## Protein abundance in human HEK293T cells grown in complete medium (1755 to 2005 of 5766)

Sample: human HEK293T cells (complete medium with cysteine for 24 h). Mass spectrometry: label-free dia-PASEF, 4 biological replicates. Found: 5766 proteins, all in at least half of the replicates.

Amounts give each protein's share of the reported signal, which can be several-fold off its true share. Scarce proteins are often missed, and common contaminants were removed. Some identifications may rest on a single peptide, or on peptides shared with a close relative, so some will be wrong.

| rank | gene | name | share (ppm) | seen in |
| --- | --- | --- | --- | --- |
| 1755 | UACA | Uveal autoantigen with coiled-coil domains and ankyrin repeats | 68 | 4/4 |
| 1756 | HAUS1 | HAUS augmin-like complex subunit 1 | 68 | 4/4 |
| 1757 | HAUS7 | HAUS augmin-like complex subunit 7 | 68 | 4/4 |
| 1758 | GOLM1 | Golgi membrane protein 1 | 68 | 4/4 |
| 1759 | PDHA1 | Pyruvate dehydrogenase E1 component subunit alpha, somatic form, mitochondrial | 68 | 4/4 |
| 1760 | EIF3M | Eukaryotic translation initiation factor 3 subunit M | 67 | 4/4 |
| 1761 | ABRACL | Costars family protein ABRACL | 67 | 4/4 |
| 1762 | DHX38 | Pre-mRNA-splicing factor ATP-dependent RNA helicase PRP16 | 67 | 4/4 |
| 1763 | CDKN2AIP | CDKN2A-interacting protein | 67 | 4/4 |
| 1764 | RPRD1A | Regulation of nuclear pre-mRNA domain-containing protein 1A | 67 | 4/4 |
| 1765 | PABIR2 | PABIR family member 2 | 67 | 4/4 |
| 1766 | WAC | WW domain-containing adapter protein with coiled-coil | 67 | 4/4 |
| 1767 | USP36 | Ubiquitin carboxyl-terminal hydrolase 36 | 67 | 4/4 |
| 1768 | EHMT1 | Histone-lysine N-methyltransferase EHMT1 | 67 | 4/4 |
| 1769 | UFC1 | Ubiquitin-fold modifier-conjugating enzyme 1 | 67 | 4/4 |
| 1770 | ZNHIT6 | Box C/D snoRNA protein 1 | 67 | 4/4 |
| 1771 | IDE | Insulin-degrading enzyme | 67 | 4/4 |
| 1772 | DERPC | Decreased expression in renal and prostate cancer protein | 67 | 4/4 |
| 1773 | TOMM22 | Mitochondrial import receptor subunit TOM22 homolog | 67 | 4/4 |
| 1774 | SEPTIN11 | Septin-11 | 67 | 4/4 |
| 1775 | ORC2 | Origin recognition complex subunit 2 | 67 | 4/4 |
| 1776 | COX7C | Cytochrome c oxidase subunit 7C, mitochondrial | 67 | 4/4 |
| 1777 | AKR1B1 | Aldo-keto reductase family 1 member B1 | 66 | 4/4 |
| 1778 | RABEP2 | Rab GTPase-binding effector protein 2 | 66 | 4/4 |
| 1779 | CARM1 | Histone-arginine methyltransferase CARM1 | 66 | 4/4 |
| 1780 | PNISR | Arginine/serine-rich protein PNISR | 66 | 4/4 |
| 1781 | MIS18A | Protein Mis18-alpha | 66 | 4/4 |
| 1782 | GABPA | GA-binding protein alpha chain | 66 | 4/4 |
| 1783 | RTRAF | RNA transcription, translation and transport factor protein | 66 | 4/4 |
| 1784 | THOC7 | THO complex subunit 7 | 66 | 4/4 |
| 1785 | COPE | Coatomer subunit epsilon | 66 | 4/4 |
| 1786 | ZFP91 | E3 ubiquitin-protein ligase ZFP91 | 66 | 4/4 |
| 1787 | SEC31A | Protein transport protein Sec31A | 66 | 4/4 |
| 1788 | NEK9 | Serine/threonine-protein kinase Nek9 | 65 | 4/4 |
| 1789 | FDPS | Farnesyl pyrophosphate synthase | 65 | 4/4 |
| 1790 | CCDC9 | Coiled-coil domain-containing protein 9 | 65 | 4/4 |
| 1791 | PHF6 | PHD finger protein 6 | 65 | 4/4 |
| 1792 | SMC2 | Structural maintenance of chromosomes protein 2 | 65 | 4/4 |
| 1793 | EIF4ENIF1 | Eukaryotic translation initiation factor 4E transporter | 65 | 4/4 |
| 1794 | CTNND1 | Catenin delta-1 | 65 | 4/4 |
| 1795 | CNN2 | Calponin-2 | 65 | 4/4 |
| 1796 | TACC2 | Transforming acidic coiled-coil-containing protein 2 | 65 | 4/4 |
| 1797 | DDAH2 | Putative hydrolase DDAH2 | 65 | 4/4 |
| 1798 | ZNF148 | Zinc finger protein 148 | 65 | 4/4 |
| 1799 | NDUFA4 | Cytochrome c oxidase subunit NDUFA4 | 65 | 4/4 |
| 1800 | NOC2L | Nucleolar complex protein 2 homolog | 65 | 4/4 |
| 1801 | CEP170B | Centrosomal protein of 170 kDa protein B | 65 | 4/4 |
| 1802 | POLR1C | DNA-directed RNA polymerases I and III subunit RPAC1 | 65 | 4/4 |
| 1803 | MRE11 | Double-strand break repair protein MRE11 | 65 | 4/4 |
| 1804 | DAG1 | Dystroglycan 1 | 65 | 4/4 |
| 1805 | USF2 | Upstream stimulatory factor 2 | 65 | 4/4 |
| 1806 | INPPL1 | Phosphatidylinositol 3,4,5-trisphosphate 5-phosphatase 2 | 65 | 4/4 |
| 1807 | YAP1 | Transcriptional coactivator YAP1 | 65 | 4/4 |
| 1808 | CENPC | Centromere protein C | 64 | 4/4 |
| 1809 | NUP58 | Nucleoporin p58/p45 | 64 | 4/4 |
| 1810 | ARID4B | AT-rich interactive domain-containing protein 4B | 64 | 4/4 |
| 1811 | NANS | N-acetylneuraminate-9-phosphate synthase | 64 | 4/4 |
| 1812 | UBE2I | SUMO-conjugating enzyme UBC9 | 64 | 4/4 |
| 1813 | RBM27 | RNA-binding protein 27 | 64 | 4/4 |
| 1814 | EIF4G3 | Eukaryotic translation initiation factor 4 gamma 3 | 64 | 4/4 |
| 1815 | SIKE1 | Suppressor of IKBKE 1 | 64 | 4/4 |
| 1816 | SNX5 | Sorting nexin-5 | 64 | 4/4 |
| 1817 | TUBA1B | Tubulin alpha-1B chain | 64 | 4/4 |
| 1818 | ACSL3 | Fatty acid CoA ligase Acsl3 | 64 | 4/4 |
| 1819 | MED1 | Mediator of RNA polymerase II transcription subunit 1 | 64 | 4/4 |
| 1820 | CTPS1 | CTP synthase 1 | 64 | 4/4 |
| 1821 | SLAIN2 | SLAIN motif-containing protein 2 | 64 | 4/4 |
| 1822 | IDH1 | Isocitrate dehydrogenase [NADP] cytoplasmic | 63 | 4/4 |
| 1823 | PSMC5 | 26S proteasome regulatory subunit 8 | 63 | 4/4 |
| 1824 | CD63 | CD63 antigen | 63 | 4/4 |
| 1825 | CLCC1 | Chloride channel CLIC-like protein 1 | 63 | 4/4 |
| 1826 | SDC1 | Syndecan-1 | 63 | 4/4 |
| 1827 | NXF1 | Nuclear RNA export factor 1 | 63 | 4/4 |
| 1828 | NCBP2 | Nuclear cap-binding protein subunit 2 | 63 | 4/4 |
| 1829 | BBLN | Bublin coiled-coil protein | 63 | 4/4 |
| 1830 | EIF3D | Eukaryotic translation initiation factor 3 subunit D | 63 | 4/4 |
| 1831 | RAB10 | Ras-related protein Rab-10 | 63 | 4/4 |
| 1832 | ACLY | ATP-citrate synthase | 63 | 4/4 |
| 1833 | EIF5A2 | Eukaryotic translation initiation factor 5A-2 | 63 | 4/4 |
| 1834 | PARD3 | Partitioning defective 3 homolog | 63 | 4/4 |
| 1835 | ABLIM1 | Actin-binding LIM protein 1 | 63 | 4/4 |
| 1836 | RPL28 | Large ribosomal subunit protein eL28 | 63 | 4/4 |
| 1837 | UFD1 | Ubiquitin recognition factor in ER-associated degradation protein 1 | 63 | 4/4 |
| 1838 | GNL3 | Guanine nucleotide-binding protein-like 3 | 63 | 4/4 |
| 1839 | IGF2BP3 | Insulin-like growth factor 2 mRNA-binding protein 3 | 63 | 4/4 |
| 1840 | CYB5R3 | NADH-cytochrome b5 reductase 3 | 63 | 4/4 |
| 1841 | DLGAP5 | Disks large-associated protein 5 | 63 | 4/4 |
| 1842 | MYO18A | Unconventional myosin-XVIIIa | 63 | 4/4 |
| 1843 | RYBP | RING1 and YY1-binding protein | 63 | 4/4 |
| 1844 | MCAM | Cell surface glycoprotein MUC18 | 63 | 4/4 |
| 1845 | MAD1L1 | Mitotic spindle assembly checkpoint protein MAD1 | 63 | 4/4 |
| 1846 | SYMPK | Symplekin | 62 | 4/4 |
| 1847 | MNAT1 | CDK-activating kinase assembly factor MAT1 | 62 | 4/4 |
| 1848 | TSC22D1 | TSC22 domain family protein 1 | 62 | 4/4 |
| 1849 | ETFA | Electron transfer flavoprotein subunit alpha, mitochondrial | 62 | 4/4 |
| 1850 | GTF3C6 | General transcription factor 3C polypeptide 6 | 62 | 4/4 |
| 1851 | NDUFAF3 | NADH dehydrogenase [ubiquinone] 1 alpha subcomplex assembly factor 3 | 62 | 4/4 |
| 1852 | MDN1 | Midasin | 62 | 4/4 |
| 1853 | PRPF3 | U4/U6 small nuclear ribonucleoprotein Prp3 | 62 | 4/4 |
| 1854 | CREBBP | CREB-binding protein | 62 | 4/4 |
| 1855 | TRIP11 | Thyroid receptor-interacting protein 11 | 62 | 4/4 |
| 1856 | SCAMP2 | Secretory carrier-associated membrane protein 2 | 62 | 4/4 |
| 1857 | SLC7A6OS | Probable RNA polymerase II nuclear localization protein SLC7A6OS | 62 | 4/4 |
| 1858 | NUDT11 | Diphosphoinositol polyphosphate phosphohydrolase 3-beta | 62 | 4/4 |
| 1859 | UBE2E2 | Ubiquitin-conjugating enzyme E2 E2 | 62 | 4/4 |
| 1860 | GMPS | GMP synthase [glutamine-hydrolyzing] | 62 | 4/4 |
| 1861 | CEP350 | Centrosome-associated protein 350 | 62 | 4/4 |
| 1862 | GATAD2B | Transcriptional repressor p66-beta | 62 | 4/4 |
| 1863 | UBAC1 | Ubiquitin-associated domain-containing protein 1 | 61 | 4/4 |
| 1864 | RNF40 | E3 ubiquitin-protein ligase BRE1B | 61 | 4/4 |
| 1865 | NIPBL | Nipped-B-like protein | 61 | 4/4 |
| 1866 | SPAG5 | Sperm-associated antigen 5 | 61 | 4/4 |
| 1867 | GOSR2 | Golgi SNAP receptor complex member 2 | 61 | 3/4 |
| 1868 | WIPF1 | WAS/WASL-interacting protein family member 1 | 61 | 4/4 |
| 1869 | PDE4DIP | Myomegalin | 61 | 4/4 |
| 1870 | SMC3 | Structural maintenance of chromosomes protein 3 | 61 | 4/4 |
| 1871 | PFAS | Phosphoribosylformylglycinamidine synthase | 61 | 4/4 |
| 1872 | TADA3 | Transcriptional adapter 3 | 61 | 4/4 |
| 1873 | CCDC85C | Coiled-coil domain-containing protein 85C | 61 | 4/4 |
| 1874 | CDK18 | Cyclin-dependent kinase 18 | 61 | 4/4 |
| 1875 | PPP6R1 | Serine/threonine-protein phosphatase 6 regulatory subunit 1 | 61 | 4/4 |
| 1876 | PSMA6 | Proteasome subunit alpha type-6 | 61 | 4/4 |
| 1877 | ADH5 | Alcohol dehydrogenase class-3 | 61 | 4/4 |
| 1878 | C4orf46 | Renal cancer differentiation gene 1 protein | 61 | 4/4 |
| 1879 | RNF181 | E3 ubiquitin-protein ligase RNF181 | 61 | 4/4 |
| 1880 | THOC1 | THO complex subunit 1 | 61 | 4/4 |
| 1881 | BCL7C | B-cell CLL/lymphoma 7 protein family member C | 61 | 4/4 |
| 1882 | BICD2 | Protein bicaudal D homolog 2 | 61 | 4/4 |
| 1883 | NUSAP1 | Nucleolar and spindle-associated protein 1 | 61 | 4/4 |
| 1884 | NKRF | NF-kappa-B-repressing factor | 61 | 4/4 |
| 1885 | MXRA7 | Matrix-remodeling-associated protein 7 | 61 | 4/4 |
| 1886 | INO80E | INO80 complex subunit E | 61 | 4/4 |
| 1887 | RPL35A | Large ribosomal subunit protein eL33 | 61 | 4/4 |
| 1888 | CYB5A | Cytochrome b5 | 61 | 4/4 |
| 1889 | CRTC2 | CREB-regulated transcription coactivator 2 | 60 | 4/4 |
| 1890 | RAVER2 | Ribonucleoprotein PTB-binding 2 | 60 | 4/4 |
| 1891 | FKBP9 | Peptidyl-prolyl cis-trans isomerase FKBP9 | 60 | 4/4 |
| 1892 | TBL1XR1 | F-box-like/WD repeat-containing protein TBL1XR1 | 60 | 4/4 |
| 1893 | OXCT1 | Succinyl-CoA:3-ketoacid coenzyme A transferase 1, mitochondrial | 60 | 4/4 |
| 1894 | SCYL1 | N-terminal kinase-like protein | 60 | 4/4 |
| 1895 | DECR1 | 2,4-dienoyl-CoA reductase [(3E)-enoyl-CoA-producing], mitochondrial | 60 | 4/4 |
| 1896 | CDCA2 | Cell division cycle-associated protein 2 | 60 | 4/4 |
| 1897 | CPLX1 | Complexin-1 | 60 | 4/4 |
| 1898 | PDLIM5 | PDZ and LIM domain protein 5 | 60 | 4/4 |
| 1899 | CEP128 | Centrosomal protein of 128 kDa | 60 | 4/4 |
| 1900 | WASF2 | Actin-binding protein WASF2 | 60 | 4/4 |
| 1901 | PPP2R2A | Serine/threonine-protein phosphatase 2A 55 kDa regulatory subunit B alpha isoform | 60 | 4/4 |
| 1902 | ZZZ3 | ZZ-type zinc finger-containing protein 3 | 60 | 4/4 |
| 1903 | PUF60 | Poly(U)-binding-splicing factor PUF60 | 60 | 4/4 |
| 1904 | TMED5 | Transmembrane emp24 domain-containing protein 5 | 59 | 4/4 |
| 1905 | DDX27 | Probable ATP-dependent RNA helicase DDX27 | 59 | 4/4 |
| 1906 | RRP36 | Ribosomal RNA processing protein 36 homolog | 59 | 4/4 |
| 1907 | LTA4H | Leukotriene A-4 hydrolase | 59 | 4/4 |
| 1908 | TJAP1 | Tight junction-associated protein 1 | 59 | 4/4 |
| 1909 | MRPL53 | Large ribosomal subunit protein mL53 | 59 | 4/4 |
| 1910 | PPP1CB | Serine/threonine-protein phosphatase PP1-beta catalytic subunit | 59 | 4/4 |
| 1911 | GAR1 | H/ACA ribonucleoprotein complex subunit 1 | 59 | 4/4 |
| 1912 | SDCBP | Syntenin-1 | 59 | 4/4 |
| 1913 | PGRMC2 | Membrane-associated progesterone receptor component 2 | 59 | 4/4 |
| 1914 | RIDA | 2-iminobutanoate/2-iminopropanoate deaminase | 59 | 4/4 |
| 1915 | KIAA1671 | Uncharacterized protein KIAA1671 | 59 | 4/4 |
| 1916 | PPFIBP1 | Liprin-beta-1 | 59 | 4/4 |
| 1917 | GDI1 | Rab GDP dissociation inhibitor alpha | 59 | 4/4 |
| 1918 | ZNF629 | Zinc finger protein 629 | 59 | 4/4 |
| 1919 | APP | Amyloid-beta precursor protein | 59 | 4/4 |
| 1920 | STT3A | Dolichyl-diphosphooligosaccharide--protein glycosyltransferase subunit STT3A | 58 | 4/4 |
| 1921 | TNIP1 | TNFAIP3-interacting protein 1 | 58 | 4/4 |
| 1922 | UPF2 | Regulator of nonsense transcripts 2 | 58 | 4/4 |
| 1923 | GMEB1 | Glucocorticoid modulatory element-binding protein 1 | 58 | 4/4 |
| 1924 | ACBD6 | Acyl-CoA-binding domain-containing protein 6 | 58 | 4/4 |
| 1925 | TRIP6 | Thyroid receptor-interacting protein 6 | 58 | 4/4 |
| 1926 | PSMA2 | Proteasome subunit alpha type-2 | 58 | 4/4 |
| 1927 | CISD2 | CDGSH iron-sulfur domain-containing protein 2 | 58 | 4/4 |
| 1928 | CDC42EP4 | Cdc42 effector protein 4 | 58 | 4/4 |
| 1929 | FH | Fumarate hydratase, mitochondrial | 58 | 4/4 |
| 1930 | CFAP36 | Cilia- and flagella-associated protein 36 | 58 | 4/4 |
| 1931 | GAPVD1 | GTPase-activating protein and VPS9 domain-containing protein 1 | 58 | 4/4 |
| 1932 | P4HA2 | Prolyl 4-hydroxylase subunit alpha-2 | 58 | 4/4 |
| 1933 | RARS1 | Arginine--tRNA ligase, cytoplasmic | 58 | 4/4 |
| 1934 | M6PR | Cation-dependent mannose-6-phosphate receptor | 58 | 4/4 |
| 1935 | COX6C | Cytochrome c oxidase subunit 6C | 58 | 4/4 |
| 1936 | NKTR | NK-tumor recognition protein | 58 | 4/4 |
| 1937 | EXOSC3 | Exosome complex component RRP40 | 58 | 4/4 |
| 1938 | SUSD5 | Sushi domain-containing protein 5 | 58 | 4/4 |
| 1939 | MRPL14 | Large ribosomal subunit protein uL14m | 58 | 4/4 |
| 1940 | CPD | Carboxypeptidase D | 58 | 4/4 |
| 1941 | PALM | Paralemmin-1 | 58 | 4/4 |
| 1942 | STK26 | Serine/threonine-protein kinase 26 | 58 | 4/4 |
| 1943 | CBR1 | Carbonyl reductase [NADPH] 1 | 58 | 4/4 |
| 1944 | ZMYND8 | MYND-type zinc finger-containing chromatin reader ZMYND8 | 57 | 4/4 |
| 1945 | ARFGAP2 | ADP-ribosylation factor GTPase-activating protein 2 | 57 | 4/4 |
| 1946 | PRKRIP1 | PRKR-interacting protein 1 | 57 | 4/4 |
| 1947 | ROCK1 | Rho-associated protein kinase 1 | 57 | 4/4 |
| 1948 | DNAJC12 | DnaJ homolog subfamily C member 12 | 57 | 4/4 |
| 1949 | FARSA | Phenylalanine--tRNA ligase alpha subunit | 57 | 4/4 |
| 1950 | IRF2BP1 | Interferon regulatory factor 2-binding protein 1 | 57 | 4/4 |
| 1951 | POLR2A | DNA-directed RNA polymerase II subunit RPB1 | 57 | 4/4 |
| 1952 | NCAM1 | Neural cell adhesion molecule 1 | 57 | 4/4 |
| 1953 | MORC3 | MORC family CW-type zinc finger protein 3 | 57 | 4/4 |
| 1954 | NEFL | Neurofilament light polypeptide | 57 | 4/4 |
| 1955 | SWAP70 | Switch-associated protein 70 | 57 | 4/4 |
| 1956 | VPS35 | Vacuolar protein sorting-associated protein 35 | 57 | 4/4 |
| 1957 | RBM38 | RNA-binding protein 38 | 57 | 4/4 |
| 1958 | EIF4E | Eukaryotic translation initiation factor 4E | 57 | 4/4 |
| 1959 | TMEM192 | Transmembrane protein 192 | 57 | 4/4 |
| 1960 | BAG1 | BAG family molecular chaperone regulator 1 | 57 | 4/4 |
| 1961 | TMEM184C | Transmembrane protein 184C | 57 | 4/4 |
| 1962 | UBE2M | NEDD8-conjugating enzyme Ubc12 | 57 | 4/4 |
| 1963 | WASH3P/WASH2P | Putative WAS protein family homolog 3 | 57 | 4/4 |
| 1964 | SMARCC2 | SWI/SNF complex subunit SMARCC2 | 57 | 4/4 |
| 1965 | UBL5 | Ubiquitin-like protein 5 | 57 | 4/4 |
| 1966 | PALM2AKAP2 | PALM2-AKAP2 fusion protein | 57 | 4/4 |
| 1967 | FKBP15 | FK506-binding protein 15 | 57 | 4/4 |
| 1968 | CEP85 | Centrosomal protein of 85 kDa | 57 | 4/4 |
| 1969 | GOT1 | Aspartate aminotransferase, cytoplasmic | 57 | 4/4 |
| 1970 | BBX | HMG box transcription factor BBX | 57 | 4/4 |
| 1971 | UNK | RING finger protein unkempt homolog | 57 | 4/4 |
| 1972 | LRPPRC | Leucine-rich PPR motif-containing protein, mitochondrial | 56 | 4/4 |
| 1973 | PRPS1 | Ribose-phosphate pyrophosphokinase 1 | 56 | 4/4 |
| 1974 | SPCS1 | Signal peptidase complex subunit 1 | 56 | 4/4 |
| 1975 | MPHOSPH9 | M-phase phosphoprotein 9 | 56 | 4/4 |
| 1976 | SBDS | Ribosome maturation protein SBDS | 56 | 4/4 |
| 1977 | PYCR2 | Pyrroline-5-carboxylate reductase 2 | 56 | 4/4 |
| 1978 | IST1 | IST1 homolog | 56 | 4/4 |
| 1979 | ALG13 | UDP-N-acetylglucosamine transferase subunit ALG13 | 56 | 4/4 |
| 1980 | LSM2 | U6 snRNA-associated Sm-like protein LSm2 | 56 | 4/4 |
| 1981 | NHSL3 | NHS-like protein 3 | 56 | 4/4 |
| 1982 | PLS1 | Plastin-1 | 56 | 4/4 |
| 1983 | COPS3 | COP9 signalosome complex subunit 3 | 56 | 4/4 |
| 1984 | TCF20 | Transcription factor 20 | 56 | 4/4 |
| 1985 | RPS24 | Small ribosomal subunit protein eS24 | 56 | 4/4 |
| 1986 | ZNF281 | Zinc finger protein 281 | 56 | 4/4 |
| 1987 | LIMD1 | LIM domain-containing protein 1 | 56 | 4/4 |
| 1988 | EZH2 | Histone-lysine N-methyltransferase EZH2 | 56 | 4/4 |
| 1989 | PHF14 | PHD finger protein 14 | 56 | 4/4 |
| 1990 | BAX | Apoptosis regulator BAX | 56 | 4/4 |
| 1991 | FHL3 | Four and a half LIM domains protein 3 | 55 | 4/4 |
| 1992 | CSNK1E | Casein kinase I isoform epsilon | 55 | 4/4 |
| 1993 | GPBP1 | Vasculin | 55 | 4/4 |
| 1994 | AMPH | Amphiphysin | 55 | 4/4 |
| 1995 | DCTN5 | Dynactin subunit 5 | 55 | 4/4 |
| 1996 | SMARCAD1 | SWI/SNF-related matrix-associated actin-dependent regulator of chromatin subfamily A containing DEAD/H box 1 | 55 | 4/4 |
| 1997 | IGFBP2 | Insulin-like growth factor-binding protein 2 | 55 | 4/4 |
| 1998 | KPNA3 | Importin subunit alpha-4 | 55 | 4/4 |
| 1999 | Q6ZSR9 | Uncharacterized protein FLJ45252 | 55 | 4/4 |
| 2000 | UBAP1 | Ubiquitin-associated protein 1 | 55 | 4/4 |
| 2001 | PEX14 | Peroxisomal membrane protein PEX14 | 55 | 4/4 |
| 2002 | SLC25A24 | Mitochondrial adenyl nucleotide antiporter SLC25A24 | 55 | 4/4 |
| 2003 | CTSC | Dipeptidyl peptidase 1 | 55 | 4/4 |
| 2004 | KPNA4 | Importin subunit alpha-3 | 55 | 4/4 |
| 2005 | KAT7 | Histone acetyltransferase KAT7 | 55 | 4/4 |